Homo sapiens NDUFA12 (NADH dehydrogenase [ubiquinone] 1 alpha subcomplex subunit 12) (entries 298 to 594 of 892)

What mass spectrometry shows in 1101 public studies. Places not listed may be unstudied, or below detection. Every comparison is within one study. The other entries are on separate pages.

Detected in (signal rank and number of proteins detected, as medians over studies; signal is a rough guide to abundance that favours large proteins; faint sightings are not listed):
- hepatic stellate cells | rank 2200 of 6400 (1 study)
- SW1463 cells | rank 2500 of 8600 (1 study)
- QH cells | rank 1600 of 3500 (1 study)
- H1299 cells | rank 2300 of 7300 (3 studies, 2300 to 2800)
- HepaRG cells | rank 1300 of 2400 (1 study)
- H460 cells | rank 2200 of 6500 (1 study)
- colorectal cancer organoids | rank 2200 of 6300 (2 studies, 2000 to 2400)
- SW480 cells | rank 2400 of 7400 (6 studies, 1400 to 3200)
- OCI-AML3 cells | rank 2000 of 5200 (2 studies, 1400 to 2500)
- colon organoids | rank 2000 of 5400 (2 studies, 2000 to 2100)
- HLE-B3 cells | rank 1900 of 4600 (1 study)
- HEK293T cells | rank 2100 of 5700 (32 studies, middle half 1600 to 2700)
- dermal fibroblasts | rank 2100 of 5700 (9 studies, middle half 1500 to 2300)
- HCT116 cells | rank 2100 of 5700 (29 studies, middle half 1700 to 2600)
- colorectal adenoma | rank 2000 of 5200 (2 studies, 1600 to 2300)
- HT-29 cells | rank 2400 of 7500 (5 studies, 630 to 3400)
- internal thoracic artery endothelial cells | rank 1500 of 3000 (1 study)
- C3A cells | rank 1600 of 3400 (1 study)
- umbilical vein endothelial cells | rank 2100 of 5900 (3 studies, 1700 to 2600)
- AML cells | rank 2100 of 5800 (4 studies, 920 to 3300)
- intracellular in epithelial cells (Pseudomonas aeruginosa with Homo sapiens) | rank 1800 of 4200 (1 study)
- pluripotent stem cells | rank 2100 of 5600 (1 study)
- CD34+ bone marrow cells | rank 1800 of 4100 (1 study)
- SK-N-SH cells (Homo sapiens with Severe acute respiratory syndrome coronavirus 2) | rank 1900 of 4600 (1 study)
- A549 cells (Homo sapiens with Influenza B virus) | rank 2000 of 5300 (1 study)
- diffuse intrinsic pontine glioma cells | rank 1400 of 2600 (1 study)
- induced pluripotent stem cells | rank 2500 of 7700 (17 studies, middle half 1900 to 2800)
- MFM223 and MDA-MB-231 cells | rank 2300 of 6900 (1 study)
- hematopoietic stem cells | rank 1700 of 3500 (1 study)
- melanoma | rank 2200 of 6100 (2 studies, 2100 to 2300)
- amniotic fluid cells | rank 1500 of 2700 (1 study)
- TEX cells | rank 2300 of 6800 (1 study)
- monocytes (Homo sapiens with Zika virus) | rank 1500 of 2800 (1 study)
- SU.86.86 cells | rank 2500 of 7900 (1 study)
- IMR-90 cells | rank 2400 of 7500 (1 study)
- Huh7 cells (Homo sapiens with MERS coronavirus) | rank 2300 of 6900 (1 study)
- HCC1937 cells | rank 1800 of 4100 (1 study)
- CD8+ CAR-T cells | rank 2300 of 6400 (1 study)
- neural stem cells | rank 2600 of 8400 (2 studies, 2300 to 2900)
- 143B cells | rank 1900 of 4500 (1 study)
- bronchoalveolar lavage fluid | rank 1900 of 4600 (1 study)
- dorsolateral prefrontal cortex | rank 1500 of 2800 (1 study)
- kidney organoids | rank 1800 of 3800 (2 studies, 1700 to 1800)
- frontal lobe | rank 1600 of 3000 (1 study)
- prostate | rank 2000 of 4700 (2 studies, 1700 to 2200)
- A549 cells (Homo sapiens with Human adenovirus C serotype 5) | rank 2100 of 5600 (1 study)
- brown adipocytes | rank 1600 of 3100 (1 study)
- CD34+ hematopoietic stem/progenitor cells | rank 2400 of 7000 (1 study)
- Calu-3 cells (Homo sapiens with Severe acute respiratory syndrome coronavirus 2) | rank 2500 of 7400 (4 studies, 1900 to 2800)
- glioma stem cells | rank 2400 of 7000 (3 studies, 2100 to 3400)
- placental villi (Homo sapiens with Zika virus) | rank 1600 of 3200 (1 study)
- fibroblasts | rank 2200 of 5700 (4 studies, 1900 to 2600)
- MCF-7 cells | rank 2100 of 5400 (25 studies, middle half 1500 to 2400)
- OVCAR-3 cells | rank 2700 of 8700 (2 studies, 2400 to 3000)
- lung adenocarcinoma cells | rank 2400 of 7100 (2 studies, 2300 to 2600)
- IGROV1 cells | rank 2100 of 5200 (1 study)
- pancreatic ductal adenocarcinoma xenograft (Homo sapiens with Mus musculus) | rank 1500 of 2800 (1 study)
- urinary bladder | rank 2000 of 4600 (1 study)
- HAP1 cells | rank 2500 of 7100 (10 studies, middle half 2300 to 3400)
- RD cells (Homo sapiens with Enterovirus A71) | rank 1500 of 2600 (1 study)
- KM12SM cells | rank 2400 of 6700 (1 study)
- BT-549 cells | rank 2500 of 7200 (2 studies, 2100 to 2900)
- skin-derived mast cells | rank 1900 of 4100 (1 study)
- embryonic stem cells | rank 2600 of 8100 (4 studies, 1000 to 6300)
- cardiac fibroblasts | rank 1800 of 3900 (1 study)
- iPSC-derived neuronal cells | rank 2600 of 7600 (1 study)
- T cells | rank 1700 of 3500 (6 studies, 680 to 2700)
- iPSC-derived cortical neurons | rank 2200 of 5500 (2 studies, 2000 to 2300)
- MelJuSo cells | rank 2100 of 5000 (2 studies, 1900 to 2300)
- bone marrow mesenchymal stromal cells | rank 2100 of 4800 (2 studies, 2000 to 2100)
- peripheral blood mononuclear cells | rank 2300 of 5900 (5 studies, 840 to 3400)
- JHOC-5 cells | rank 2500 of 6900 (2 studies, 1800 to 3100)
- iPSC-derived neural cells | rank 2700 of 8300 (1 study)
- OCI-Ly1 cells | rank 2600 of 7900 (1 study)
- MDA-MB-468 cells | rank 2200 of 5400 (4 studies, 1500 to 3100)
- OE33 cells | rank 2000 of 4600 (2 studies, 1800 to 2200)
- T-ALL cells | rank 2600 of 7500 (1 study)
- PNT1A cells | rank 2200 of 5300 (1 study)
- SK-OV-3 cells | rank 2100 of 4800 (3 studies, 2100 to 2200)
- NCI-H2030 cells | rank 2200 of 5600 (2 studies, 2100 to 2300)
- RD cells | rank 2600 of 7700 (2 studies, 2100 to 3200)
- monocyte-derived macrophages | rank 2300 of 5700 (7 studies, 1200 to 3300)
- A2780 cells | rank 2600 of 7300 (3 studies, 1400 to 2600)
- induced regulatory T cells | rank 1800 of 3500 (1 study)
- neuroepithelial stem cells | rank 1700 of 3200 (1 study)
- RPMI-8226 cells | rank 2400 of 6200 (2 studies, 1900 to 2800)
- JJN-3 cells | rank 2800 of 8400 (1 study)
- HFFF-TERT fibroblasts (Homo sapiens with Human betaherpesvirus 5) | rank 2500 of 7000 (2 studies, 2000 to 3000)
- KM12 cells | rank 2200 of 5500 (2 studies, 1900 to 2600)
- platelets | rank 1900 of 3800 (2 studies, 1800 to 1900)
- LNCaP AI cells | rank 2500 of 6700 (1 study)
- EA.hy926 cells | rank 2700 of 7900 (2 studies, 2000 to 3400)
- LX-2 cells | rank 2600 of 7300 (2 studies)
- HCT-15 cells | rank 2300 of 5900 (2 studies, 1700 to 2900)
- lung tumor | rank 2100 of 4700 (5 studies, 1600 to 2800)
- colon mucosa | rank 1900 of 3700 (4 studies, 1400 to 2000)
- A-498 cells | rank 2600 of 7400 (1 study)
- H4 neuroglioma cells | rank 1800 of 3500 (1 study)
- bladder cancer cell lines | rank 2100 of 4900 (1 study)
- chronic lymphocytic leukemia cells | rank 1900 of 3800 (3 studies, 1400 to 2200)
- imBMEP-A cells | rank 1800 of 3500 (1 study)
- Ewing sarcoma xenograft tumors (Homo sapiens with Mus musculus) | rank 2300 of 5600 (1 study)
- urothelial tumor cells | rank 1900 of 3700 (1 study)
- U2OS cells | rank 2500 of 6400 (15 studies, middle half 1800 to 2900)
- Flp-In T-REx 293 cells | rank 2800 of 8300 (1 study)
- SK-MEL-239 cells | rank 2100 of 4700 (1 study)
- myospheres | rank 1500 of 2500 (1 study)
- lung | rank 2600 of 7300 (4 studies, 2000 to 3300)
- mitral valve | rank 1700 of 3000 (1 study)
- naive B cells | rank 1800 of 3300 (2 studies, 860 to 2700)
- RT-112 cells | rank 1600 of 2600 (1 study)
- differentiated neural progenitor cells | rank 2400 of 5900 (1 study)
- patient-derived glioblastoma cells | rank 2000 of 4100 (1 study)
- MDA-MB-231 cells | rank 2300 of 5400 (20 studies, middle half 2000 to 2900)
- colon cancer cells | rank 2400 of 6100 (1 study)
- SGBS preadipocytes | rank 1600 of 2600 (1 study)
- A375 cells | rank 2400 of 5900 (12 studies, middle half 1600 to 3100)
- SNU-C5 cells (Homo sapiens with Escherichia coli) | rank 3000 of 9100 (1 study)
- thyroid gland | rank 2000 of 4100 (2 studies, 1800 to 2300)
- stem cell-derived cardiomyocyte aggregates | rank 2000 of 4000 (1 study)
- NLF cells | rank 1900 of 3600 (1 study)
- thyroid | rank 1500 of 2200 (1 study)
- neutrophils | rank 1600 of 2500 (1 study)
- A375R cells | rank 2400 of 5600 (1 study)
- Panc-1 cells | rank 2600 of 6600 (5 studies, 2200 to 4600)
- C-28/I2 cells | rank 2000 of 3800 (1 study)
- femoral artery | rank 1900 of 3600 (1 study)
- iPS cells | rank 2700 of 7100 (2 studies, 2700 to 2800)
- AC16 cells | rank 2600 of 6500 (2 studies, 2400 to 2800)
- mesenchymal stem cells | rank 2600 of 6300 (3 studies, 1200 to 3400)
- LS174T cells | rank 2200 of 4700 (2 studies, 2000 to 2400)
- SK-HEP-1 cells | rank 2000 of 3600 (1 study)
- iPSC-derived cardiomyocyte differentiation culture | rank 2100 of 4400 (1 study)
- DLD-1 cells | rank 2200 of 4600 (7 studies, 2100 to 3400)
- NIH:OVCAR-3 cells | rank 2300 of 4900 (1 study)
- pancreatic β-like cell spheroids | rank 1600 of 2400 (1 study)
- HSMM-C3 cells | rank 2100 of 4100 (1 study)
- K562 cells | rank 2700 of 6900 (16 studies, middle half 2200 to 3000)
- HCCLM3 cells | rank 2500 of 5800 (1 study)
- brain microvascular endothelial cells | rank 2300 of 5100 (4 studies, 1700 to 2900)
- hepatocyte-like cells | rank 1900 of 3300 (1 study)
- cortical organoids | rank 2300 of 4900 (4 studies, 2000 to 2400)
- A549 cells (Homo sapiens with Severe acute respiratory syndrome coronavirus 2) | rank 2100 of 4100 (4 studies, 1700 to 3400)
- myotubes | rank 2000 of 3700 (2 studies, 940 to 3100)
- HFFF2 cells | rank 2700 of 6700 (1 study)
- MRC-5 cells | rank 2300 of 4700 (2 studies, 1700 to 2900)
- T24 cells | rank 2500 of 5700 (3 studies, 1800 to 2800)
- A431/CCKBR cells | rank 2000 of 3500 (1 study)
- Ramos cells | rank 2200 of 4500 (5 studies, 1200 to 3000)
- hepatic progenitor cells | rank 1900 of 3400 (1 study)
- RH36 cells | rank 2200 of 4300 (1 study)
- Ishikawa cells | rank 2500 of 5400 (2 studies, 1900 to 3000)
- skin | rank 2200 of 4200 (6 studies, 1100 to 3100)
- coronary artery endothelial cells | rank 2300 of 4700 (3 studies, 1400 to 3000)
- A549-hACE2 cells | rank 2800 of 6700 (1 study)
- EBC-1 cells | rank 2800 of 7100 (1 study)
- trophoblast stem cells | rank 2400 of 5200 (2 studies, 2300 to 2600)
- KMS-34 cells | rank 2300 of 4700 (1 study)
- MIA PaCa-2 cells | rank 2700 of 6500 (6 studies, 2200 to 4200)
- SKOV3-IP1 cells | rank 2700 of 6300 (1 study)
- MDA-MB-415 cells | rank 2200 of 4000 (1 study)
- SW48 cells | rank 2000 of 3400 (1 study)
- articular chondrocytes | rank 2900 of 7200 (1 study)
- ES-2 cells | rank 2400 of 4800 (1 study)
- HMy2.C1R cells | rank 3000 of 7700 (1 study)
- H4 cells | rank 2500 of 5100 (1 study)
- T47D cells | rank 2400 of 4800 (4 studies, 1000 to 3000)
- exocrine pancreas parenchyma | rank 1700 of 2500 (1 study)
- placenta barrier model | rank 2900 of 7000 (1 study)
- Kasumi-1 cells | rank 2500 of 5200 (2 studies, 1600 to 3400)
- SIG-M5 cells | rank 2700 of 5800 (1 study)
- SNU-C5 cells | rank 3100 of 8000 (1 study)
- CaOV3 cells | rank 2500 of 5000 (1 study)
- anus | rank 1800 of 2600 (1 study)
- ileum | rank 2100 of 3500 (1 study)
- HUVEC-CS cells | rank 2700 of 5900 (1 study)
- 1321N1 cells | rank 3700 of 11000 (1 study)
- paraganglioma | rank 2100 of 3500 (1 study)
- HFFF2 cells (Homo sapiens with Human betaherpesvirus 5) | rank 2900 of 6800 (1 study)
- HBEC3-KT cells | rank 2400 of 4600 (1 study)
- GAMG cells | rank 2900 of 7000 (2 studies, 2800 to 3100)
- Jurkat cells | rank 3000 of 7000 (10 studies, middle half 2400 to 3600)
- HSB-2 cells | rank 2000 of 3300 (1 study)
- RKO cells | rank 2700 of 5900 (7 studies, 1700 to 4000)
- macrophages | rank 2200 of 3900 (1 study)
- vertebra bone marrow | rank 2600 of 5400 (1 study)
- transplanted colon organoids | rank 2400 of 4700 (1 study)
- aortic smooth muscle cells | rank 2600 of 5300 (1 study)
- brain organoids (Homo sapiens with Oropouche virus) | rank 2600 of 5200 (1 study)
- A549-hACE2 cells (Homo sapiens with Severe acute respiratory syndrome coronavirus 2) | rank 2900 of 6700 (1 study)
- endothelial cells | rank 2400 of 4300 (1 study)
- hepatocyte spheroids | rank 2000 of 3200 (3 studies, 1200 to 2100)
- iPSC-derived astrocytes (Homo sapiens with JC polyomavirus) | rank 3100 of 7600 (1 study)
- GSC456 glioblastoma stem cells | rank 3000 of 7000 (1 study)
- MO3.13 cells | rank 2000 of 3100 (1 study)
- CHLA-266 cells | rank 1900 of 2700 (1 study)
- PC-3 cells | rank 2900 of 6400 (9 studies, middle half 2500 to 3100)
- ERα-CALUX cells | rank 2500 of 4700 (1 study)
- granulosa cells | rank 2500 of 4600 (3 studies, 1700 to 2600)
- hTERT RPE-1 cells | rank 3200 of 7800 (2 studies, 3100 to 3400)
- Burkitt lymphoma tumor | rank 2500 of 4900 (1 study)
- SK-N-BE(2) cells (Homo sapiens with Human alphaherpesvirus 3) | rank 2700 of 5600 (1 study)
- vertebra | rank 2800 of 5700 (1 study)
- 1BR3-hTERT cells | rank 3100 of 7400 (1 study)
- MRC-5 cells (Homo sapiens with Simian adenovirus Y25 with Severe acute respiratory syndrome coronavirus 2) | rank 2800 of 5900 (1 study)
- LM3 cells | rank 2700 of 5300 (1 study)
- NB4 cells | rank 2600 of 4900 (2 studies, 2000 to 3200)
- DU145 cells | rank 2900 of 6200 (2 studies, 2700 to 3100)
- blood neutrophils | rank 2200 of 3600 (4 studies, 1500 to 2900)
- NCI-H929 cells | rank 3400 of 8500 (1 study)
- intestinal epithelial cell monolayers | rank 2700 of 5500 (1 study)
- OMM2.5 cells | rank 2200 of 3400 (1 study)
- HK-2 cells (Homo sapiens with Severe acute respiratory syndrome coronavirus 2) | rank 2500 of 4300 (1 study)
- THP-1 macrophages | rank 2800 of 5500 (6 studies, 1800 to 3800)
- urothelial cells (Homo sapiens with BK polyomavirus) | rank 3200 of 7500 (1 study)
- metastatic pancreatic ductal adenocarcinoma tumor | rank 3100 of 7000 (1 study)
- NALM-6 cells | rank 3400 of 8100 (1 study)
- activated CD4+ T cells | rank 2200 of 3400 (1 study)
- SK-MEL-2 cells | rank 3000 of 6600 (1 study)
- urothelial cells | rank 3300 of 7500 (1 study)
- adipose tissue mast cells | rank 2100 of 3000 (1 study)
- patient-derived tumoroids | rank 3100 of 6600 (1 study)
- mesangial cells | rank 3100 of 6800 (1 study)
- bronchial epithelial cells (Homo sapiens with Severe acute respiratory syndrome coronavirus 2) | rank 2800 of 5400 (1 study)
- OECM-1 cells | rank 3100 of 6700 (1 study)
- breast | rank 3100 of 6600 (2 studies, 2200 to 3900)
- SK-BR-3 cells | rank 2500 of 4400 (2 studies, 1900 to 3100)
- RPE1 cells | rank 2600 of 4600 (3 studies, 1000 to 2700)
- DAOY cells | rank 2900 of 5900 (2 studies, 2400 to 3400)
- BeWo b30 cells | rank 2400 of 4000 (1 study)
- PLB-985 cells | rank 3000 of 5900 (1 study)
- SK-N-SH cells | rank 2200 of 3300 (1 study)
- UPMD2 cells | rank 2200 of 3200 (1 study)
- EGI-1 cells | rank 2900 of 5800 (1 study)
- OKF6/TERT1 cells | rank 2500 of 4100 (1 study)
- fibroblasts (Homo sapiens with human cytomegalovirus) | rank 3200 of 6600 (1 study)
- MM.1S cells | rank 3000 of 5900 (7 studies, 1600 to 4600)
- KARPAS-45 cells | rank 2300 of 3400 (1 study)
- NT2-D1 cells | rank 2800 of 5000 (1 study)
- bronchial epithelial cells (Homo sapiens with Severe acute respiratory syndrome-related coronavirus) | rank 2900 of 5400 (1 study)
- MCF7-TR cells | rank 2200 of 3100 (1 study)
- HEK293T cells (Homo sapiens with Severe acute respiratory syndrome coronavirus 2) | rank 2800 of 5200 (1 study)
- skull bone marrow | rank 2600 of 4300 (1 study)
- HPAF-II cells | rank 2300 of 3400 (2 studies, 1200 to 3400)
- AGS cells | rank 2900 of 5300 (3 studies, 2600 to 3200)
- pancreatic neuroendocrine neoplasm | rank 3300 of 7000 (1 study)
- T2 cells | rank 2700 of 4700 (1 study)
- BT-20 cells | rank 3100 of 6000 (2 studies, 1700 to 4500)
- RC-K8 cells | rank 3500 of 7800 (1 study)
- Caco-2 cells (Homo sapiens with Severe acute respiratory syndrome coronavirus 2) | rank 2800 of 4900 (3 studies, 2000 to 2900)
- honeycomb cyst airway | rank 2400 of 3500 (1 study)
- lentoid bodies | rank 3700 of 8700 (1 study)
- OE19 cells | rank 2300 of 3200 (1 study)
- head and neck squamous cell carcinoma tumor | rank 3800 of 9200 (1 study)
- bone marrow stromal stem cells | rank 2400 of 3700 (1 study)
- skull | rank 2900 of 5100 (1 study)
- KBM-7 cells | rank 3500 of 7500 (1 study)
- JeKo-1 cells | rank 3000 of 5500 (1 study)
- OCI-AML2 cells | rank 2900 of 5200 (2 studies, 2300 to 3500)
- OCI-AML5 cells | rank 3100 of 5900 (1 study)
- BJ-5ta cells | rank 3200 of 6400 (1 study)
- bronchial epithelial cells | rank 3000 of 5500 (1 study)
- KG-1 cells | rank 3200 of 6000 (1 study)
- Tig120 fibroblasts | rank 2400 of 3500 (1 study)
- embryoid bodies | rank 2800 of 4700 (1 study)
- AsPC-1 cells | rank 3400 of 6700 (1 study)
- SET-2 cells | rank 3200 of 5900 (1 study)
- renal proximal tubular epithelial cells | rank 3600 of 7500 (1 study)
- RPTEC/TERT1 cells | rank 2600 of 4000 (1 study)
- monocyte-derived mature dendritic cells (Homo sapiens with Human alphaherpesvirus 1) | rank 2600 of 3900 (1 study)
- cancer cell lines | rank 3400 of 6900 (2 studies, 2700 to 4200)
- SUM159PT cells | rank 3200 of 6000 (4 studies, 2500 to 4300)
- AC16 cells (Homo sapiens with Severe acute respiratory syndrome coronavirus 2) | rank 2700 of 4400 (1 study)
- MEL202 R625G-DEG cells | rank 3700 of 7900 (1 study)
- cervical squamous cell carcinoma cells | rank 3300 of 6300 (1 study)
- mature monocyte-derived dendritic cells (Homo sapiens with human herpesvirus 2) | rank 2600 of 3800 (1 study)
- THP-1 macrophages (Homo sapiens with Vaccinia virus) | rank 3500 of 7200 (1 study)
- epidermis of skin equivalent | rank 2500 of 3700 (1 study)
- kidney tubular epithelial cells | rank 4000 of 9200 (1 study)
- KGN cells | rank 2700 of 4100 (1 study)
- Hs 578T cells | rank 3200 of 5600 (2 studies, 3000 to 3300)
- HEL92.1.7 cells | rank 3200 of 5800 (1 study)
- PEO1 cells | rank 3400 of 6300 (1 study)
- KM12L4a cells | rank 3200 of 5600 (1 study)
- stem cell-derived cerebral organoids | rank 3200 of 5600 (1 study)
- renal proximal tubular epithelial cells (Homo sapiens with BK polyomavirus) | rank 3700 of 7500 (1 study)
- HPNE cells | rank 3000 of 4900 (1 study)
- SW1990 cells | rank 3600 of 7000 (1 study)
- HEL cells | rank 3200 of 5500 (1 study)
- monocyte-derived mature dendritic cells (Homo sapiens with Human alphaherpesvirus 2) | rank 2700 of 3900 (1 study)
- RCC4 cells | rank 3400 of 6300 (1 study)
- A1847 cells | rank 2800 of 4400 (1 study)
- WaGa cells (Homo sapiens with Merkel cell polyomavirus) | rank 2700 of 4000 (1 study)
- HFFF-TERT fibroblasts (Homo sapiens with human cytomegalovirus) | rank 3700 of 7300 (1 study)
- SD-1 cells | rank 3300 of 5700 (1 study)
- N/TERT keratinocytes | rank 3000 of 4700 (1 study)
- monocyte-derived mature dendritic cells | rank 2700 of 3900 (1 study)